## Lipids of mouse bone marrow-derived macrophages, positive-ion mode

Bone marrow cells from mice were differentiated into macrophages in culture, a process usually driven by macrophage colony-stimulating factor. The cells were then pelleted and snap-frozen, and their lipids were measured by reversed-phase liquid chromatography–mass spectrometry in positive-ion mode. This mode detects mainly phosphatidylcholines, sphingomyelins and neutral lipids.

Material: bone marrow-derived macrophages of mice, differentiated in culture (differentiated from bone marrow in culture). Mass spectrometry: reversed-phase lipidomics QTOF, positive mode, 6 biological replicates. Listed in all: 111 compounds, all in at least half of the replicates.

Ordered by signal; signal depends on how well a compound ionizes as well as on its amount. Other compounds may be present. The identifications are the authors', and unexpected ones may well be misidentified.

SM 34:1;O2
PC 32:0
PC 34:1
PC 36:4
PC P-38:4 or PC O-38:5
PC P-36:3 or PC O-36:4
SM 42:2;O2
PC 34:0
PC 38:5
PC 30:0
PC O-32:0
SM 40:1;O2
PE P-36:4 or PE O-36:5
PC 36:1
PC P-38:3 or PC O-38:4
PC P-34:0 or PC O-34:1
PC 36:2
SM 42:1;O2
PE P-38:4 or PE O-38:5
PC 32:1
PE O-38:6
PC 34:2
SM 42:3;O2
PC 38:6
PC P-36:4 or PC O-36:5
SM 36:1;O2
PC 31:0
PC 40:5
PE O-38:5
PC P-40:4 or PC O-40:5
PC 40:4
Cer 42:2;O2
PC 40:7
PC 33:1
PC 35:1
PC 33:0
PC 40:6
SM 38:1;O2
PC 36:3
Cer 42:1;O2
PC O-34:0
PE O-40:6 or PE P-40:5
GlcCer 42:1;O2
SM 41:2;O2
GlcCer 40:1;O2
PC 38:3
CE 20:4
PC 40:8
SM 41:1;O2
SM 33:1;O2
PC 36:5
PC P-40:3 or PC O-40:4
TG 50:0
Cer 40:1;O2
PC P-36:1 or PC O-36:2
TG 52:1
TG 52:2
PC O-34:2
Cholesterol
TG 50:1
PC 34:4
TG 58:2
PE 38:6
TG 52:3
TG 58:1
PC 38:2
GlcCer 42:2
SM 34:2;O2
TG 48:0
PC 38:4
SM 32:1;O2
TG 54:6
TG 54:3
PC 42:5
PC P-42:3 or PC O-42:4
LacCer 18:1;O2/16:0
PC 34:3
TG 60:2
LPC 18:0
TG 54:4
TG 52:4
PC P-42:4 or PC O-42:5
PC P-42:5 or PC O-42:6
LPC 16:0
Cer 18:1;O2/23:0 | found in 5 of 6
SM 43:2;O2
PC 30:1
SM 39:1;O2
CE 18:1
TG 56:2
PC 42:7
PC 42:6
PC 28:0
TG 58:6
TG 54:2
TG 50:2
TG 56:5 | found in 5 of 6
TG 58:4
TG 52:0
TG 46:0
TG 48:1
CE 22:6 | found in 5 of 6
TG 58:8 | found in 5 of 6
TG 56:1
TG 56:6
TG 49:0
TG 51:1
TG 54:1
LPC 18:1
TG 56:4 | found in 3 of 6
TG 48:2 | found in 3 of 6

Sphingomyelin 34:1, PC 32:0 and PC 34:1 are the most intense species. Ether-linked PC species such as PC P-38:4/O-38:5 and PC P-36:3/O-36:4 rank close behind.